== CAMK2B Calcium/calmodulin-dependent protein kinase in Gallus gallus ==

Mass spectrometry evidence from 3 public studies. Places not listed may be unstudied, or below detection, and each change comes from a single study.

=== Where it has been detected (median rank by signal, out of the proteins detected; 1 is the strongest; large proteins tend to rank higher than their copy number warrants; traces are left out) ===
brain | #300 of 6300 (1 study)
breast muscle | #740 of 1300 (1 study)

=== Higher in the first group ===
chondrogenic micromass cultures from chicken embryonic limb bud chondroprogenitor cells; day 15 vs day 1 of chondrogenic culture: 3.4x (n=3)
chondrogenic micromass cultures from chicken embryonic limb bud chondroprogenitor cells; day 6 vs day 1 of chondrogenic culture: 4.8x (n=3)